Postsynaptic-density proximity labelling in layer 5 pyramidal tract neurons of mouse somatosensory cortex, compared with a no-ligase control

Sim1-Cre mice restrict Cre-dependent expression to layer 5 pyramidal tract (PT) neurons, which project out of the cortex. A postsynaptic-density-targeted TurboID biotin ligase was expressed in these neurons by AAV injection into somatosensory cortex. After biotin was administered, biotinylated proteins from the dissected cortex were captured on streptavidin. Control mice lacked the ligase, so the comparison separates ligase-dependent labelling from background binding.

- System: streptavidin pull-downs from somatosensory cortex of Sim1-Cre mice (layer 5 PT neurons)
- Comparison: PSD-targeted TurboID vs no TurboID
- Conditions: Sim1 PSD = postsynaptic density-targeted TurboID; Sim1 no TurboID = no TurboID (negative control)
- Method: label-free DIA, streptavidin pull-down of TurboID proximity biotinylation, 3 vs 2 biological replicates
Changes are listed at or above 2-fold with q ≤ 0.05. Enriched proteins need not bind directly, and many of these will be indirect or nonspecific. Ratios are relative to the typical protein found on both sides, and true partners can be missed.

Of 2285 proteins tested, 267 were enriched.

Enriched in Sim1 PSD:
{"gene name": "Syngap1", "protein id": "F6SEU4", "fold": "100-fold", "consistent replicates": "3/3", "q": "7e-06"}
{"gene name": "Dlg4", "protein id": "Q62108", "fold": "78-fold", "consistent replicates": "3/3", "q": "1e-06"}
{"gene name": "Dlgap1", "protein id": "Q9D415", "fold": "70-fold", "consistent replicates": "3/3", "q": "2e-06"}
{"gene name": "Elfn2", "protein id": "Q68FM6", "fold": "65-fold", "consistent replicates": "3/3", "q": "1e-06"}
{"gene name": "Shank2", "protein id": "Q80Z38", "fold": "62-fold", "consistent replicates": "3/3", "q": "7e-06"}
{"gene name": "Dlg3", "protein id": "P70175", "fold": "61-fold", "consistent replicates": "3/3", "q": "4e-06"}
{"gene name": "Shank1", "protein id": "D3YZU1", "fold": "42-fold", "consistent replicates": "3/3", "q": "3e-06"}
{"gene name": "Dlgap3", "protein id": "Q6PFD5", "fold": "41-fold", "consistent replicates": "3/3", "q": 0.0006}
{"gene name": "Baiap2", "protein id": "Q8BKX1", "fold": "38-fold", "consistent replicates": "3/3", "q": "3e-05"}
{"gene name": "Dlg2", "protein id": "Q91XM9", "fold": "33-fold", "consistent replicates": "3/3", "q": "3e-06"}
{"gene name": "Grin2b", "protein id": "Q01097", "fold": "30-fold", "consistent replicates": "3/3", "q": "1e-05"}
{"gene name": "Adgrb1", "protein id": "Q3UHD1", "fold": "28-fold", "consistent replicates": "3/3", "q": "3e-06"}
{"gene name": "Grin2a", "protein id": "P35436", "fold": "27-fold", "consistent replicates": "3/3", "q": "1e-05"}
{"gene name": "Dock3", "protein id": "Q8CIQ7", "fold": "22-fold", "consistent replicates": "3/3", "q": "1e-05"}
{"gene name": "Shank3", "protein id": "Q4ACU6", "fold": "20-fold", "consistent replicates": "3/3", "q": "1e-05"}
{"gene name": "Trim9", "protein id": "Q8C7M3", "fold": "20-fold", "consistent replicates": "3/3", "q": "2e-05"}
{"gene name": "Ctnnd2", "protein id": "O35927", "fold": "19-fold", "consistent replicates": "3/3", "q": "7e-06"}
{"gene name": "Map1a", "protein id": "Q9QYR6", "fold": "19-fold", "consistent replicates": "3/3", "q": "3e-06"}
{"gene name": "Anks1b", "protein id": "Q8BIZ1", "fold": "18-fold", "consistent replicates": "3/3", "q": "4e-06"}
{"gene name": "Dlg1", "protein id": "Q811D0", "fold": "16-fold", "consistent replicates": "3/3", "q": "3e-05"}
{"gene name": "Agfg1", "protein id": "Q8K2K6", "fold": "14-fold", "consistent replicates": "3/3", "q": 0.0002}
{"gene name": "Asap1", "protein id": "Q9QWY8", "fold": "14-fold", "consistent replicates": "3/3", "q": 0.0001}
{"gene name": "Iqsec2", "protein id": "Q5DU25", "fold": "14-fold", "consistent replicates": "3/3", "q": "1e-05"}
{"gene name": "Gucy1a2", "protein id": "F8VQK3", "fold": "14-fold", "consistent replicates": "3/3", "q": "1e-05"}
{"gene name": "Cacng8", "protein id": "Q8VHW2", "fold": "13-fold", "consistent replicates": "3/3", "q": "1e-05"}
{"gene name": "Sipa1l1", "protein id": "Q8C0T5", "fold": "11-fold", "consistent replicates": "3/3", "q": "3e-05"}
{"gene name": "Cplx1", "protein id": "P63040", "fold": "10-fold", "consistent replicates": "3/3", "q": "7e-05"}
{"gene name": "Kcnab3", "protein id": "Q8VD73", "fold": "10-fold", "consistent replicates": "3/3", "q": "1e-05"}
{"gene name": "Synpo", "protein id": "Q8CC35", "fold": "10-fold", "consistent replicates": "3/3", "q": 0.0007}
{"gene name": "Nebl", "protein id": "Q9DC07", "fold": "10-fold", "consistent replicates": "3/3", "q": 0.0005}
{"gene name": "Arhgap32", "protein id": "Q811P8", "fold": "9.9-fold", "consistent replicates": "3/3", "q": "3e-05"}
{"gene name": "Shisa7", "protein id": "Q8C3Q5", "fold": "8.4-fold", "consistent replicates": "3/3", "q": "4e-05"}
{"gene name": "Srcin1", "protein id": "Q9QWI6", "fold": "8.4-fold", "consistent replicates": "3/3", "q": "1e-05"}
{"gene name": "Adgrb3", "protein id": "Q80ZF8", "fold": "8.4-fold", "consistent replicates": "3/3", "q": 0.0001}
{"gene name": "Cct8", "protein id": "P42932", "fold": "8.3-fold", "consistent replicates": "3/3", "q": "1e-05"}
{"gene name": "Nlgn2", "protein id": "Q69ZK9", "fold": "7.5-fold", "consistent replicates": "3/3", "q": 0.0009}
{"gene name": "Plppr4", "protein id": "Q7TME0", "fold": "7.5-fold", "consistent replicates": "3/3", "q": "2e-05"}
{"gene name": "Iqsec1", "protein id": "Q8R0S2", "fold": "7.4-fold", "consistent replicates": "3/3", "q": "1e-05"}
{"gene name": "Magi2", "protein id": "Q9WVQ1", "fold": "6.8-fold", "consistent replicates": "3/3", "q": 0.0005}
{"gene name": "Cit", "protein id": "P49025", "fold": "6.5-fold", "consistent replicates": "3/3", "q": "3e-05"}
{"gene name": "Homer1", "protein id": "Q9Z2Y3", "fold": "6.3-fold", "consistent replicates": "3/3", "q": 0.0001}
{"gene name": "Cyth2", "protein id": "P63034", "fold": "6.2-fold", "consistent replicates": "3/3", "q": "3e-05"}
{"gene name": "Kalrn", "protein id": "A2CG49", "fold": "6.2-fold", "consistent replicates": "3/3", "q": 0.0003}
{"gene name": "Map2", "protein id": "P20357", "fold": "6-fold", "consistent replicates": "3/3", "q": "3e-05"}
{"gene name": "Dmtn", "protein id": "Q9WV69", "fold": "6-fold", "consistent replicates": "3/3", "q": "5e-05"}
{"gene name": "Cyld", "protein id": "Q80TQ2", "fold": "5.9-fold", "consistent replicates": "3/3", "q": 0.0004}
{"gene name": "Ajm1", "protein id": "A2AJA9", "fold": "5.5-fold", "consistent replicates": "3/3", "q": 0.0005}
{"gene name": "Septin4", "protein id": "P28661", "fold": "5.2-fold", "consistent replicates": "3/3", "q": 0.0002}
{"gene name": "Cpeb4", "protein id": "Q7TN98", "fold": "5-fold", "consistent replicates": "3/3", "q": 0.0009}
{"gene name": "Tnik", "protein id": "P83510", "fold": "4.9-fold", "consistent replicates": "3/3", "q": "3e-05"}
{"gene name": "Mink1", "protein id": "Q9JM52", "fold": "4.8-fold", "consistent replicates": "3/3", "q": "5e-05"}
{"gene name": "Cacng2", "protein id": "O88602", "fold": "4.8-fold", "consistent replicates": "3/3", "q": 0.0001}
{"gene name": "Ddx3x", "protein id": "Q62167", "fold": "4.6-fold", "consistent replicates": "3/3", "q": 0.0001}
{"gene name": "Tanc2", "protein id": "A2A690", "fold": "4.5-fold", "consistent replicates": "3/3", "q": 0.0003}
{"gene name": "Cdk17", "protein id": "Q8K0D0", "fold": "4.4-fold", "consistent replicates": "3/3", "q": "4e-05"}
{"gene name": "Cacng3", "protein id": "Q9JJV5", "fold": "4.2-fold", "consistent replicates": "3/3", "q": "6e-05"}
{"gene name": "Eps15l1", "protein id": "Q60902", "fold": "4.1-fold", "consistent replicates": "3/3", "q": 0.0003}
{"gene name": "Kcna2", "protein id": "P63141", "fold": "4.1-fold", "consistent replicates": "3/3", "q": 0.006}
{"gene name": "Dzank1", "protein id": "Q8C008", "fold": "4-fold", "consistent replicates": "3/3", "q": 0.0003}
{"gene name": "Skt", "protein id": "A2AQ25", "fold": "4-fold", "consistent replicates": "3/3", "q": 0.0002}
{"gene name": "Sncb", "protein id": "Q91ZZ3", "fold": "4-fold", "consistent replicates": "3/3", "q": 0.005}
{"gene name": "Gria1", "protein id": "P23818", "fold": "3.6-fold", "consistent replicates": "3/3", "q": 0.0003}
{"gene name": "Adam22", "protein id": "Q9R1V6", "fold": "3.6-fold", "consistent replicates": "3/3", "q": 0.0004}
{"gene name": "Kcnj4", "protein id": "P52189", "fold": "3.6-fold", "consistent replicates": "3/3", "q": 0.0003}
{"gene name": "Mon2", "protein id": "Q80TL7", "fold": "3.6-fold", "consistent replicates": "3/3", "q": 0.002}
{"gene name": "Gria2", "protein id": "P23819", "fold": "3.5-fold", "consistent replicates": "3/3", "q": 0.0002}
{"gene name": "Plec", "protein id": "Q9QXS1", "fold": "3.3-fold", "consistent replicates": "3/3", "q": 0.006}
{"gene name": "Git1", "protein id": "Q68FF6", "fold": "3.2-fold", "consistent replicates": "3/3", "q": 0.002}
{"gene name": "Map6", "protein id": "Q7TSJ2", "fold": "3.2-fold", "consistent replicates": "3/3", "q": 0.0008}
{"gene name": "Grk2", "protein id": "Q99MK8", "fold": "3.2-fold", "consistent replicates": "3/3", "q": 0.001}
{"gene name": "Zdhhc8", "protein id": "Q5Y5T5", "fold": "3.1-fold", "consistent replicates": "3/3", "q": 0.03}
{"gene name": "Kcna1", "protein id": "P16388", "fold": "3.1-fold", "consistent replicates": "3/3", "q": 0.0001}
{"gene name": "Myo6", "protein id": "Q64331", "fold": "3-fold", "consistent replicates": "3/3", "q": 0.0009}
{"gene name": "Csnk1e", "protein id": "Q9JMK2", "fold": "3-fold", "consistent replicates": "3/3", "q": 0.001}
{"gene name": "Rasgrp1", "protein id": "Q9Z1S3", "fold": "2.9-fold", "consistent replicates": "3/3", "q": 0.02}
{"gene name": "Clasp2", "protein id": "Q8BRT1", "fold": "2.9-fold", "consistent replicates": "3/3", "q": 0.005}
{"gene name": "Sec24b", "protein id": "Q80ZX0", "fold": "2.8-fold", "consistent replicates": "3/3", "q": 0.0008}
{"gene name": "Araf", "protein id": "P04627", "fold": "2.8-fold", "consistent replicates": "3/3", "q": 0.0004}
{"gene name": "Cttn", "protein id": "Q60598", "fold": "2.8-fold", "consistent replicates": "3/3", "q": 0.0003}
{"gene name": "Pcdh1", "protein id": "Q8CFX3", "fold": "2.8-fold", "consistent replicates": "3/3", "q": 0.0003}
{"gene name": "Trio", "protein id": "Q0KL02", "fold": "2.7-fold", "consistent replicates": "3/3", "q": 0.008}
{"gene name": "Neo1", "protein id": "P97798", "fold": "2.7-fold", "consistent replicates": "3/3", "q": 0.02}
{"gene name": "Kcnma1", "protein id": "Q08460", "fold": "2.7-fold", "consistent replicates": "3/3", "q": 0.0009}
{"gene name": "C1qc", "protein id": "Q02105", "fold": "2.7-fold", "consistent replicates": "3/3", "q": 0.001}
{"gene name": "Picalm", "protein id": "Q7M6Y3", "fold": "2.6-fold", "consistent replicates": "3/3", "q": 0.003}
{"gene name": "Gabra1", "protein id": "P62812", "fold": "2.6-fold", "consistent replicates": "3/3", "q": 0.0005}
{"gene name": "Snap47", "protein id": "Q8R570", "fold": "2.5-fold", "consistent replicates": "3/3", "q": 0.001}
{"gene name": "Lmo7", "protein id": "E9PYI7", "fold": "2.4-fold", "consistent replicates": "3/3", "q": 0.03}
{"gene name": "Adgrl1", "protein id": "Q80TR1", "fold": "2.4-fold", "consistent replicates": "3/3", "q": 0.0005}
{"gene name": "Anapc1", "protein id": "P53995", "fold": "2.4-fold", "consistent replicates": "3/3", "q": 0.01}
{"gene name": "Caskin1", "protein id": "Q6P9K8", "fold": "2.4-fold", "consistent replicates": "3/3", "q": 0.002}
{"gene name": "Rtn3", "protein id": "Q9ES97", "fold": "2.4-fold", "consistent replicates": "3/3", "q": 0.0006}
{"gene name": "Map1b", "protein id": "P14873", "fold": "2.4-fold", "consistent replicates": "3/3", "q": 0.001}
{"gene name": "Qars1", "protein id": "Q8BML9", "fold": "2.4-fold", "consistent replicates": "3/3", "q": 0.01}
{"gene name": "Grm5", "protein id": "Q3UVX5", "fold": "2.4-fold", "consistent replicates": "3/3", "q": 0.002}
{"gene name": "Exoc4", "protein id": "O35382", "fold": "2.4-fold", "consistent replicates": "3/3", "q": 0.0007}
{"gene name": "Serpina3k", "protein id": "P07759", "fold": "2.4-fold", "consistent replicates": "3/3", "q": 0.008}
{"gene name": "Shc3", "protein id": "Q61120", "fold": "2.4-fold", "consistent replicates": "3/3", "q": 0.003}
{"gene name": "Gsg1l", "protein id": "D3Z7H4", "fold": "2.4-fold", "consistent replicates": "3/3", "q": 0.003}
{"gene name": "Gspt1", "protein id": "Q8R050", "fold": "2.3-fold", "consistent replicates": "3/3", "q": 0.001}
{"gene name": "Abl2", "protein id": "Q4JIM5", "fold": "2.3-fold", "consistent replicates": "3/3", "q": 0.005}
{"gene name": "Zdhhc5", "protein id": "Q8VDZ4", "fold": "2.3-fold", "consistent replicates": "3/3", "q": 0.02}
{"gene name": "Alg10b", "protein id": "Q3UGP8", "fold": "2.3-fold", "consistent replicates": "3/3", "q": 0.005}
{"gene name": "C1qb", "protein id": "P14106", "fold": "2.3-fold", "consistent replicates": "3/3", "q": 0.009}
{"gene name": "Abi1", "protein id": "Q8CBW3", "fold": "2.3-fold", "consistent replicates": "3/3", "q": 0.009}
{"gene name": "Stxbp6", "protein id": "Q8R3T5", "fold": "2.3-fold", "consistent replicates": "3/3", "q": 0.02}
{"gene name": "Il1rapl1", "protein id": "P59823", "fold": "2.2-fold", "consistent replicates": "3/3", "q": 0.003}
{"gene name": "Gprin1", "protein id": "Q3UNH4", "fold": "2.2-fold", "consistent replicates": "3/3", "q": 0.01}
{"gene name": "Smap1", "protein id": "Q91VZ6", "fold": "2.2-fold", "consistent replicates": "3/3", "q": 0.001}
{"gene name": "Psd", "protein id": "Q5DTT2", "fold": "2.2-fold", "consistent replicates": "3/3", "q": 0.001}
{"gene name": "Wasl", "protein id": "Q91YD9", "fold": "2.2-fold", "consistent replicates": "3/3", "q": 0.05}
{"gene name": "Lasp1", "protein id": "Q61792", "fold": "2.2-fold", "consistent replicates": "3/3", "q": 0.003}
{"gene name": "Pcdh10", "protein id": "E9PX28", "fold": "2.2-fold", "consistent replicates": "3/3", "q": 0.03}
{"gene name": "Dagla", "protein id": "Q6WQJ1", "fold": "2.1-fold", "consistent replicates": "3/3", "q": 0.003}
{"gene name": "Cacnb4", "protein id": "Q8R0S4", "fold": "2.1-fold", "consistent replicates": "3/3", "q": 0.003}
{"gene name": "Fbxo41", "protein id": "Q6NS60", "fold": "2.1-fold", "consistent replicates": "3/3", "q": 0.006}
{"gene name": "Atxn2", "protein id": "O70305", "fold": "2.1-fold", "consistent replicates": "3/3", "q": 0.004}
{"gene name": "Arhgap35", "protein id": "Q91YM2", "fold": "2.1-fold", "consistent replicates": "3/3", "q": 0.003}
{"gene name": "Ncam1", "protein id": "P13595", "fold": "2.1-fold", "consistent replicates": "3/3", "q": 0.0009}
{"gene name": "Ralb", "protein id": "Q9JIW9", "fold": "2-fold", "consistent replicates": "3/3", "q": 0.02}
{"gene name": "Eif4g1", "protein id": "Q6NZJ6", "fold": "2-fold", "consistent replicates": "3/3", "q": 0.006}
{"gene name": "Upf1", "protein id": "Q9EPU0", "fold": "2-fold", "consistent replicates": "3/3", "q": 0.005}
{"gene name": "Lama2", "protein id": "Q60675", "fold": "2-fold", "consistent replicates": "3/3", "q": 0.008}
{"gene name": "Kpna3", "protein id": "O35344", "fold": "2-fold", "consistent replicates": "3/3", "q": 0.02}

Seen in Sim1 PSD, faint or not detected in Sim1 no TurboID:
{"gene name": "Jcad", "accession": "Q5DTX6", "replicates detected": "3/3"}
{"gene name": "Begain", "accession": "Q68EF6", "replicates detected": "3/3"}
{"gene name": "Lrrc7", "accession": "Q80TE7", "replicates detected": "3/3"}
{"gene name": "Tnks1bp1", "accession": "P58871", "replicates detected": "3/3"}
{"gene name": "Arhgap39", "accession": "P59281", "replicates detected": "3/3"}
{"gene name": "Frs3", "accession": "Q91WJ0", "replicates detected": "3/3"}
{"gene name": "Sh3kbp1", "accession": "Q8R550", "replicates detected": "3/3"}
{"gene name": "Shisa9", "accession": "Q9CZN4", "replicates detected": "3/3"}
{"gene name": "Lrrc4b", "accession": "P0C192", "replicates detected": "3/3"}
{"gene name": "Cnksr2", "accession": "Q80YA9", "replicates detected": "3/3"}
{"gene name": "Edc3", "accession": "Q8K2D3", "replicates detected": "3/3"}
{"gene name": "Ildr2", "accession": "B5TVM2", "replicates detected": "3/3"}
{"gene name": "Prickle2", "accession": "Q80Y24", "replicates detected": "3/3"}
{"gene name": "Dock4", "accession": "P59764", "replicates detected": "3/3"}
{"gene name": "Shisa6", "accession": "Q3UH99", "replicates detected": "3/3"}
{"gene name": "Sorbs1", "accession": "Q62417", "replicates detected": "3/3"}
{"gene name": "Adgra1", "accession": "Q8C4G9", "replicates detected": "3/3"}
{"gene name": "Slitrk5", "accession": "Q810B7", "replicates detected": "3/3"}
{"gene name": "Adgrb2", "accession": "Q8CGM1", "replicates detected": "3/3"}
{"gene name": "Ppp1r16b", "accession": "Q8VHQ3", "replicates detected": "3/3"}
{"gene name": "Cc2d1a", "accession": "Q8K1A6", "replicates detected": "3/3"}
{"gene name": "Lrrtm2", "accession": "Q8BGA3", "replicates detected": "3/3"}
{"gene name": "Prr7", "accession": "Q3V0I2", "replicates detected": "3/3"}
{"gene name": "Lrrtm4", "accession": "Q80XG9", "replicates detected": "3/3"}
{"gene name": "Enah", "accession": "Q03173", "replicates detected": "3/3"}
{"gene name": "Arhgef17", "accession": "Q80U35", "replicates detected": "3/3"}
{"gene name": "Frmpd3", "accession": "A0A140LIW3", "replicates detected": "3/3"}
{"gene name": "Lzts3", "accession": "A2AHG0", "replicates detected": "3/3"}
{"gene name": "Eif4b", "accession": "Q8BGD9", "replicates detected": "3/3"}
{"gene name": "Lrrc4", "accession": "Q99PH1", "replicates detected": "3/3"}
{"gene name": "Dab2ip", "accession": "Q3UHC7", "replicates detected": "3/3"}
{"gene name": "Prickle1", "accession": "Q3U5C7", "replicates detected": "3/3"}
{"gene name": "Plekha6", "accession": "Q7TQG1", "replicates detected": "3/3"}
{"gene name": "Ccdc120", "accession": "A2AEV7", "replicates detected": "3/3"}
{"gene name": "Erbb4", "accession": "Q61527", "replicates detected": "3/3"}
{"gene name": "Nck1", "accession": "Q99M51", "replicates detected": "3/3"}
{"gene name": "Neto1", "accession": "Q8R4I7", "replicates detected": "3/3"}
{"gene name": "Ntrk3", "accession": "Q6VNS1", "replicates detected": "3/3"}
{"gene name": "Synrg", "accession": "Q5SV85", "replicates detected": "3/3"}
{"gene name": "Tmem132b", "accession": "F7BAB2", "replicates detected": "3/3"}
{"gene name": "Sipa1l3", "accession": "G3X9J0", "replicates detected": "3/3"}
{"gene name": "Slitrk3", "accession": "Q810B9", "replicates detected": "3/3"}
{"gene name": "Aatk", "accession": "Q80YE4", "replicates detected": "3/3"}
{"gene name": "Mlip", "accession": "Q5FW52", "replicates detected": "3/3"}
{"gene name": "Pkp4", "accession": "Q68FH0", "replicates detected": "3/3"}
{"gene name": "Tanc1", "accession": "Q0VGY8", "replicates detected": "3/3"}
{"gene name": "Grid2", "accession": "Q61625", "replicates detected": "3/3"}
{"gene name": "Spata2", "accession": "Q8K004", "replicates detected": "3/3"}
{"gene name": "Arc", "accession": "Q9WV31", "replicates detected": "3/3"}
{"gene name": "Scyl2", "accession": "Q8CFE4", "replicates detected": "3/3"}
{"gene name": "Dnajb5", "accession": "O89114", "replicates detected": "3/3"}
{"gene name": "Uqcrq", "accession": "Q9CQ69", "replicates detected": "3/3"}
{"gene name": "Magi3", "accession": "Q9EQJ9", "replicates detected": "3/3"}
{"gene name": "Numb", "accession": "Q9QZS3", "replicates detected": "3/3"}
{"gene name": "Stmn1", "accession": "P54227", "replicates detected": "3/3"}
{"gene name": "Camsap2", "accession": "Q8C1B1", "replicates detected": "3/3"}
{"gene name": "Rasgrf1", "accession": "P27671", "replicates detected": "3/3"}
{"gene name": "Fnbp1l", "accession": "Q8K012", "replicates detected": "3/3"}
{"gene name": "Apc", "accession": "Q61315", "replicates detected": "3/3"}
{"gene name": "Trappc12", "accession": "Q8K2L8", "replicates detected": "3/3"}
{"gene name": "Irs2", "accession": "P81122", "replicates detected": "3/3"}
{"gene name": "Cyth3", "accession": "O08967", "replicates detected": "3/3"}
{"gene name": "Tfg", "accession": "Q9Z1A1", "replicates detected": "3/3"}
{"gene name": "Dvl1", "accession": "P51141", "replicates detected": "3/3"}
{"gene name": "Ccdc22", "accession": "Q9JIG7", "replicates detected": "3/3"}
{"gene name": "Gprin3", "accession": "Q8BWS5", "replicates detected": "3/3"}
{"gene name": "Dtna", "accession": "Q9D2N4", "replicates detected": "3/3"}
{"gene name": "Strada", "accession": "Q3UUJ4", "replicates detected": "3/3"}
{"gene name": "Nyap2", "accession": "Q8BM65", "replicates detected": "3/3"}
{"gene name": "Luzp1", "accession": "Q8R4U7", "replicates detected": "3/3"}
{"gene name": "Tdrp", "accession": "Q8C5P7", "replicates detected": "3/3"}
{"gene name": "Cpeb2", "accession": "Q812E0", "replicates detected": "3/3"}
{"gene name": "Nav1", "accession": "Q8CH77", "replicates detected": "3/3"}
{"gene name": "Ahnak2", "accession": "A0A7N9VR94", "replicates detected": "3/3"}
{"gene name": "Peak1", "accession": "Q69Z38", "replicates detected": "3/3"}
{"gene name": "Xrn1", "accession": "P97789", "replicates detected": "3/3"}
{"gene name": "Ythdc2", "accession": "B2RR83", "replicates detected": "3/3"}
{"gene name": "Nyap1", "accession": "Q6PFX7", "replicates detected": "3/3"}
{"gene name": "Dok6", "accession": "Q2MHE5", "replicates detected": "3/3"}
{"gene name": "Tnrc6b", "accession": "Q8BKI2", "replicates detected": "3/3"}
{"gene name": "Pde12", "accession": "Q3TIU4", "replicates detected": "3/3"}
{"gene name": "Slitrk2", "accession": "Q810C0", "replicates detected": "3/3"}
{"gene name": "Golga3", "accession": "P55937", "replicates detected": "3/3"}
{"gene name": "Shroom2", "accession": "A2ALU4", "replicates detected": "3/3"}
{"gene name": "Prrc2a", "accession": "Q7TSC1", "replicates detected": "3/3"}
{"gene name": "Mb21d2", "accession": "Q8C525", "replicates detected": "3/3"}
{"gene name": "Cyth1", "accession": "Q9QX11", "replicates detected": "3/3"}
{"gene name": "Nav3", "accession": "Q80TN7", "replicates detected": "3/3"}
{"gene name": "Gigyf1", "accession": "Q99MR1", "replicates detected": "3/3"}
{"gene name": "Tamalin", "accession": "Q9JJA9", "replicates detected": "3/3"}
{"gene name": "Cep170", "accession": "Q6A065", "replicates detected": "3/3"}
{"gene name": "Ano8", "accession": "Q6PB70", "replicates detected": "3/3"}
{"gene name": "Gigyf2", "accession": "Q6Y7W8", "replicates detected": "3/3"}
{"gene name": "Camsap1", "accession": "A2AHC3", "replicates detected": "3/3"}
{"gene name": "Togaram1", "accession": "Q6A070", "replicates detected": "3/3"}
{"gene name": "Calcoco1", "accession": "Q8CGU1", "replicates detected": "3/3"}
{"gene name": "Rnf214", "accession": "Q8BFU3", "replicates detected": "3/3"}
{"gene name": "Pdap1", "accession": "Q3UHX2", "replicates detected": "3/3"}
{"gene name": "Akap6", "accession": "E9Q9K8", "replicates detected": "3/3"}
{"gene name": "Stau2", "accession": "Q8CJ67", "replicates detected": "3/3"}
{"gene name": "Stim1", "accession": "P70302", "replicates detected": "3/3"}
{"gene name": "Fads1", "accession": "Q920L1", "replicates detected": "3/3"}
{"gene name": "Pak2", "accession": "Q8CIN4", "replicates detected": "3/3"}
{"gene name": "Rps6ka3", "accession": "P18654", "replicates detected": "3/3"}
{"gene name": "Tjp2", "accession": "Q9Z0U1", "replicates detected": "3/3"}
{"gene name": "Sorcs1", "accession": "Q9JLC4", "replicates detected": "3/3"}
{"gene name": "Sipa1l2", "accession": "Q80TE4", "replicates detected": "3/3"}
{"gene name": "C1qa", "accession": "P98086", "replicates detected": "3/3"}
{"gene name": "Lrp1b", "accession": "Q9JI18", "replicates detected": "3/3"}
{"gene name": "Rgs20", "accession": "Q9QZB1", "replicates detected": "3/3"}
{"gene name": "Fam81a", "accession": "Q3UXZ6", "replicates detected": "3/3"}
{"gene name": "Sh3rf1", "accession": "Q69ZI1", "replicates detected": "3/3"}
{"gene name": "Tsc1", "accession": "Q9EP53", "replicates detected": "3/3"}
{"gene name": "Mtus2", "accession": "Q3UHD3", "replicates detected": "3/3"}
{"gene name": "Clec16a", "accession": "Q80U30", "replicates detected": "3/3"}
{"gene name": "Nrip3", "accession": "Q9JJR9", "replicates detected": "3/3"}
{"gene name": "Ica1", "accession": "P97411", "replicates detected": "3/3"}
{"gene name": "Zc3h12b", "accession": "G3X9I7", "replicates detected": "3/3"}
{"gene name": "Smg7", "accession": "Q5RJH6", "replicates detected": "3/3"}
{"gene name": "Neto2", "accession": "Q8BNJ6", "replicates detected": "3/3"}
{"gene name": "Ppp6r2", "accession": "Q8R3Q2", "replicates detected": "3/3"}
{"gene name": "Igbp1", "accession": "Q61249", "replicates detected": "3/3"}
{"gene name": "Ncor2", "accession": "Q9WU42", "replicates detected": "3/3"}
{"gene name": "Trim37", "accession": "Q6PCX9", "replicates detected": "3/3"}
{"gene name": "Abca2", "accession": "P41234", "replicates detected": "3/3"}
{"gene name": "Ktn1", "accession": "Q61595", "replicates detected": "3/3"}
{"gene name": "Tbc1d8b", "accession": "A3KGB4", "replicates detected": "3/3"}
{"gene name": "Tdp2", "accession": "Q9JJX7", "replicates detected": "3/3"}
{"gene name": "Mtmr6", "accession": "Q8VE11", "replicates detected": "3/3"}
{"gene name": "Ajap1", "accession": "A2ALI5", "replicates detected": "3/3"}
{"gene name": "Efr3a", "accession": "Q8BG67", "replicates detected": "3/3"}
{"gene name": "Dtx3", "accession": "Q80V91", "replicates detected": "3/3"}
{"gene name": "Pcdh7", "accession": "A0A0A6YY83", "replicates detected": "3/3"}
{"gene name": "Mib2", "accession": "Q8R516", "replicates detected": "3/3"}
{"gene name": "Retreg2", "accession": "Q6NS82", "replicates detected": "3/3"}
{"gene name": "Kiaa1549", "accession": "Q68FD9", "replicates detected": "3/3"}
{"gene name": "Unc5a", "accession": "Q8K1S4", "replicates detected": "3/3"}
{"gene name": "Arhgap12", "accession": "Q8C0D4", "replicates detected": "3/3"}
{"gene name": "Myo18a", "accession": "Q9JMH9", "replicates detected": "3/3"}
{"gene name": "Pex5", "accession": "O09012", "replicates detected": "3/3"}
{"gene name": "Pcdh9", "accession": "A0A0A6YWY8", "replicates detected": "3/3"}
{"gene name": "Pdzd2", "accession": "E9Q1M1", "replicates detected": "3/3"}
{"gene name": "Ankrd34b", "accession": "Q3UUF8", "replicates detected": "3/3"}

Excitatory postsynaptic scaffolds dominate the enriched set: SynGAP, PSD-95 family members, Dlgap and Shank proteins, and the GluN2A and GluN2B NMDA receptor subunits. The AMPA receptor auxiliary subunits TARP-γ8 (Cacng8) and Shisa9 are also present. Because the control has no ligase, general cytoplasmic neighbours of the construct may be enriched here as well.